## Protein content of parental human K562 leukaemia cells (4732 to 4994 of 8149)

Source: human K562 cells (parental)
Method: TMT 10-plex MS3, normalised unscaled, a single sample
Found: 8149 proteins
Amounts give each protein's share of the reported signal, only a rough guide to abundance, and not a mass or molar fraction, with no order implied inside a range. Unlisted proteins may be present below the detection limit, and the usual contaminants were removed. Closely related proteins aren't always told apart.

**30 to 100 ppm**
Symbol	Name
AAMDC	Mth938 domain-containing protein
AC027796.3	
ACTR5	Actin-related protein 5
ACTR8	Actin-related protein 8
ADGRE5	Adhesion G protein-coupled receptor E5
AFF1	AF4/FMR2 family member 1
AGA	N(4)-(beta-N-acetylglucosaminyl)-L-asparaginase
AGPAT1	1-acyl-sn-glycerol-3-phosphate acyltransferase alpha
AGTPBP1	Cytosolic carboxypeptidase 1
AKAP11	A-kinase anchor protein 11
AKAP13	A-kinase anchor protein 13
AKNA	Microtubule organization protein AKNA
ALG2	Alpha-1,3/1,6-mannosyltransferase ALG2
ALKBH2	DNA oxidative demethylase ALKBH2
ALMS1	Centrosome-associated protein ALMS1
AP001781.2	
APTX	Aprataxin
ARHGAP21	Rho GTPase-activating protein 21
ARL6IP5	PRA1 family protein 3
ARPP19	cAMP-regulated phosphoprotein 19
ARVCF	Splicing regulator ARVCF
BCL2L1	Bcl-2-like protein 1
BECN1	Beclin-1
BPHL	Serine hydrolase BPHL
BRD1	Bromodomain-containing protein 1
BUD23	18S rRNA (guanine-N(7))-methyltransferase
C12orf45	chromosome 12 open reading frame 45
C17orf80	chromosome 17 open reading frame 80
C19orf25	UPF0449 protein C19orf25
C1D	Nuclear nucleic acid-binding protein C1D
C2CD2L	Phospholipid transfer protein C2CD2L
C2orf49	Ashwin
C7orf50	chromosome 7 open reading frame 50
CAPN15	Calpain-15
CARNMT1	Carnosine N-methyltransferase
CARS2	Probable cysteine--tRNA ligase, mitochondrial
CASC4	cancer susceptibility 4
CASK	Peripheral plasma membrane protein CASK
CASKIN2	Caskin-2
CASP2	Caspase-2
CCDC82	Coiled-coil domain-containing protein 82
CCNDBP1	Cyclin-D1-binding protein 1
CCPG1	Cell cycle progression protein 1
CD38	ADP-ribosyl cyclase/cyclic ADP-ribose hydrolase 1
CDC42EP4	Cdc42 effector protein 4
CDCA3	Cell division cycle-associated protein 3
CENPI	Centromere protein I
CEP128	Centrosomal protein of 128 kDa
CEP135	Centrosomal protein of 135 kDa
CGN	Cingulin
CHCHD2	Coiled-coil-helix-coiled-coil-helix domain-containing protein 2
CKMT1B	creatine kinase, mitochondrial 1B
CKS1B	Cyclin-dependent kinases regulatory subunit 1
CNOT6L	CCR4-NOT transcription complex subunit 6-like
COA3	Cytochrome c oxidase assembly factor 3 homolog, mitochondrial
COMMD7	COMM domain-containing protein 7
COMTD1	Catechol O-methyltransferase domain-containing protein 1
CRELD1	Protein disulfide isomerase CRELD1
CYB5R4	Cytochrome b5 reductase 4
DCTN6	Dynactin subunit 6
DDX19B	ATP-dependent RNA helicase DDX19B
DECR2	Peroxisomal 2,4-dienoyl-CoA reductase [(3E)-enoyl-CoA-producing]
DGLUCY	D-glutamate cyclase, mitochondrial
DHRS4	Dehydrogenase/reductase SDR family member 4
DNASE2	Deoxyribonuclease-2-alpha
DPCD	Protein DPCD
DPH1	2-(3-amino-3-carboxypropyl)histidine synthase subunit 1
DPY30	Protein dpy-30 homolog
DSCC1	Sister chromatid cohesion protein DCC1
DTL	Denticleless protein homolog
DTNBP1	Dysbindin
DUSP11	RNA/RNP complex-1-interacting phosphatase
DYM	Dymeclin
DYNLT1	Dynein light chain Tctex-type 1
ECSIT	Evolutionarily conserved signaling intermediate in Toll pathway, mitochondrial
EMC10	ER membrane protein complex subunit 10
EPB41L5	Band 4.1-like protein 5
EPC2	Enhancer of polycomb homolog 2
ERAP2	Endoplasmic reticulum aminopeptidase 2
ESCO1	N-acetyltransferase ESCO1
EXO1	Exonuclease 1
EXOSC5	Exosome complex component RRP46
FAM76B	Protein FAM76B
FBXO22	F-box only protein 22
FBXO3	F-box only protein 3
FCF1	rRNA-processing protein FCF1 homolog
FEM1B	Protein fem-1 homolog B
FMNL2	Formin-like protein 2
FNDC3B	Fibronectin type III domain-containing protein 3B
GMPPB	Mannose-1-phosphate guanylyltransferase catalytic subunit beta
GRN	Progranulin
GRPEL2	GrpE protein homolog 2, mitochondrial
GYG1	Glycogenin-1
HBQ1	Hemoglobin subunit theta-1
HDAC5	Histone deacetylase 5
HDAC6	Protein deacetylase HDAC6
HIGD1A	HIG1 domain family member 1A, mitochondrial
HOXB9	Homeobox protein Hox-B9
HPS5	BLOC-2 complex member HPS5
ICE2	Little elongation complex subunit 2
IFT74	Intraflagellar transport protein 74 homolog
ING1	Inhibitor of growth protein 1
INSR	Insulin receptor
IRAK1	Interleukin-1 receptor-associated kinase 1
ISPD	isoprenoid synthase domain containing
ITGB2	Integrin beta-2
JAK2	Tyrosine-protein kinase JAK2
KANSL1	KAT8 regulatory NSL complex subunit 1
KANSL3	KAT8 regulatory NSL complex subunit 3
KDELC1	KDEL motif containing 1
KDSR	3-ketodihydrosphingosine reductase
KIAA0100	
KIAA1522	
KIF18B	Kinesin-like protein KIF18B
KLHL36	Kelch-like protein 36
LIN9	Protein lin-9 homolog
LLPH	Protein LLP homolog
LYRM7	Complex III assembly factor LYRM7
MAP1LC3B	Microtubule-associated protein 1 light chain 3 beta
MAX	Protein max
MCRS1	Microspherule protein 1
MED10	Mediator of RNA polymerase II transcription subunit 10
MGAT2	Alpha-1,6-mannosyl-glycoprotein 2-beta-N-acetylglucosaminyltransferase
MIS12	Protein MIS12 homolog
MKNK1	MAP kinase-interacting serine/threonine-protein kinase 1
MLKL	Mixed lineage kinase domain-like protein
MLXIP	MLX-interacting protein
MOCS3	Adenylyltransferase and sulfurtransferase MOCS3
MPP7	MAGUK p55 subfamily member 7
MPZL1	Myelin protein zero-like protein 1
MRPL14	Large ribosomal subunit protein uL14m
MRPL17	Large ribosomal subunit protein bL17m
MTFR1L	Mitochondrial fission regulator 1-like
MYB	Transcriptional activator Myb
NBR1	Next to BRCA1 gene 1 protein
NEK6	Serine/threonine-protein kinase Nek6
NET1	Neuroepithelial cell-transforming gene 1 protein
NHEJ1	Non-homologous end-joining factor 1
NIN	Ninein
NME3	Nucleoside diphosphate kinase 3
NME6	Nucleoside diphosphate kinase 6
NR2F2	COUP transcription factor 2
NRF1	Nuclear respiratory factor 1
NUDT2	Bis(5'-nucleosyl)-tetraphosphatase [asymmetrical]
NUFIP1	FMR1-interacting protein NUFIP1
OAS3	2'-5'-oligoadenylate synthase 3
ORC6	Origin recognition complex subunit 6
PAIP2	Polyadenylate-binding protein-interacting protein 2
PARP10	Protein mono-ADP-ribosyltransferase PARP10
PASK	PAS domain-containing serine/threonine-protein kinase
PEX11B	Peroxisomal membrane protein 11B
PFKFB3	6-phosphofructo-2-kinase/fructose-2,6-bisphosphatase 3
PHACTR4	Phosphatase and actin regulator 4
PHF2	Lysine-specific demethylase PHF2
PHF23	PHD finger protein 23
PHRF1	PHD and RING finger domain-containing protein 1
PLEKHM2	Pleckstrin homology domain-containing family M member 2
PMF1	Polyamine-modulated factor 1
PNPLA2	Patatin-like phospholipase domain-containing protein 2
PNPO	Pyridoxine-5'-phosphate oxidase
POLK	DNA polymerase kappa
POLR2I	DNA-directed RNA polymerase II subunit RPB9
POLR3F	DNA-directed RNA polymerase III subunit RPC6
PPCS	Phosphopantothenate--cysteine ligase
PRCP	Lysosomal Pro-X carboxypeptidase
PRR14L	Protein PRR14L
PSRC1	Proline/serine-rich coiled-coil protein 1
PTGS1	Prostaglandin G/H synthase 1
PTPRA	Receptor-type tyrosine-protein phosphatase alpha
PTPRE	Receptor-type tyrosine-protein phosphatase epsilon
PWWP2A	PWWP domain-containing protein 2A
RAB3D	Ras-related protein Rab-3D
RAB43	Ras-related protein Rab-43
RAD51	DNA repair protein RAD51 homolog 1
RAD54L	DNA repair and recombination protein RAD54-like
RAVER2	Ribonucleoprotein PTB-binding 2
RBBP8	DNA endonuclease RBBP8
RBMXL1	RNA binding motif protein, X-linked-like-1
RBSN	Rabenosyn-5
RECQL4	ATP-dependent DNA helicase Q4
REXO1	RNA exonuclease 1 homolog
RMI1	RecQ-mediated genome instability protein 1
RNASEH2C	Ribonuclease H2 subunit C
SH3BGRL2	SH3 domain-binding glutamic acid-rich-like protein 2
SHOC2	Leucine-rich repeat protein SHOC-2
SIGMAR1	Sigma non-opioid intracellular receptor 1
SIK3	Serine/threonine-protein kinase SIK3
SKIL	Ski-like protein
SLC19A1	Reduced folate transporter
SLC25A32	Solute carrier family 25 member 32
SLC29A1	Equilibrative nucleoside transporter 1
SLC39A14	Metal cation symporter ZIP14
SLC43A3	Equilibrative nucleobase transporter 1
SMG5	Nonsense-mediated mRNA decay factor SMG5
SNAPIN	SNARE-associated protein Snapin
SNRNP48	U11/U12 small nuclear ribonucleoprotein 48 kDa protein
SNTB1	Beta-1-syntrophin
SNUPN	Snurportin-1
SNX15	Sorting nexin-15
SNX33	Sorting nexin-33
SPECC1L	Cytospin-A
SPIN1	Spindlin-1
SPIRE1	Protein spire homolog 1
SPRYD7	SPRY domain-containing protein 7
SREK1IP1	Protein SREK1IP1
STIM2	Stromal interaction molecule 2
STRIP2	Striatin-interacting protein 2
STX16-NPEPL1	STX16-NPEPL1 readthrough (NMD candidate)
STX8	Syntaxin-8
SUPT3H	Transcription initiation protein SPT3 homolog
SYF2	Pre-mRNA-splicing factor SYF2
TAP1	Antigen peptide transporter 1
TARBP1	tRNA (guanosine(18)-2'-O)-methyltransferase TARBP1
TARBP2	RISC-loading complex subunit TARBP2
TATDN3	Deoxyribonuclease TATDN3
TBC1D10A	TBC1 domain family member 10A
TBC1D22A	TBC1 domain family member 22A
TBC1D2B	TBC1 domain family member 2B
TCAF2	TRPM8 channel-associated factor 2
TCHP	Trichoplein keratin filament-binding protein
TFR2	Transferrin receptor protein 2
THEM6	Protein THEM6
TIMM8B	Mitochondrial import inner membrane translocase subunit Tim8 B
TMED1	Transmembrane emp24 domain-containing protein 1
TMED8	Protein TMED8
TMEM245	Transmembrane protein 245
TMEM38B	Trimeric intracellular cation channel type B
TMEM9	Proton-transporting V-type ATPase complex assembly regulator TMEM9
TMEM97	Sigma intracellular receptor 2
TMUB2	Transmembrane and ubiquitin-like domain-containing protein 2
TNFAIP2	Tumor necrosis factor alpha-induced protein 2
TPST2	Protein-tyrosine sulfotransferase 2
TSC1	Hamartin
TSC22D2	TSC22 domain family protein 2
TSEN2	tRNA-splicing endonuclease subunit Sen2
TTC26	tetratricopeptide repeat domain 26
TTC7A	Tetratricopeptide repeat protein 7A
TUBB2A	Tubulin beta-2A chain
UAP1L1	UDP-N-acetylhexosamine pyrophosphorylase-like protein 1
UBAC2	Ubiquitin-associated domain-containing protein 2
UBASH3B	Ubiquitin-associated and SH3 domain-containing protein B
UBE2G2	Ubiquitin-conjugating enzyme E2 G2
UBE3D	E3 ubiquitin-protein ligase E3D
UROS	uroporphyrinogen III synthase
VKORC1L1	Vitamin K epoxide reductase complex subunit 1-like protein 1
VPREB1	Immunoglobulin iota chain
VPS72	Vacuolar protein sorting-associated protein 72 homolog
VTI1B	Vesicle transport through interaction with t-SNAREs homolog 1B
WASF1	Actin-binding protein WASF1
WDFY4	WD repeat- and FYVE domain-containing protein 4
WT1	Wilms tumor protein
YEATS2	YEATS domain-containing protein 2
ZADH2	zinc binding alcohol dehydrogenase domain containing 2
ZAP70	Tyrosine-protein kinase ZAP-70
ZBTB21	Zinc finger and BTB domain-containing protein 21
ZBTB40	Zinc finger and BTB domain-containing protein 40
ZCCHC7	Zinc finger CCHC domain-containing protein 7
ZFYVE26	Zinc finger FYVE domain-containing protein 26
ZMIZ1	Zinc finger MIZ domain-containing protein 1
ZNF143	Zinc finger protein 143
ZNF148	Zinc finger protein 148
ZNF830	Zinc finger protein 830
ZNHIT2	Zinc finger HIT domain-containing protein 2